# Oryza sativa Os03g0337800, Ribosomal protein L19

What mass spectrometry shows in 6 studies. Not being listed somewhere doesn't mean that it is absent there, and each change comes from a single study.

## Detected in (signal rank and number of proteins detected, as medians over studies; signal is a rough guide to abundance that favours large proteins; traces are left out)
cultured cells [#120 of 1900 (1 study)]
seed [#230 of 6000 (1 study)]
seedling [#620 of 4200 (1 study)]
leaf [#2600 of 7800 (3 studies, 570 to 5300)]

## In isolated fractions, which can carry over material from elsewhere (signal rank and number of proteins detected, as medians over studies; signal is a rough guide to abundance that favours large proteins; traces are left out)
mature grain, starch granules [#360 of 1200 (1 study)]

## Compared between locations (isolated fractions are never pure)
Oryza sativa; seed vs leaf: 3.7x higher (n=3)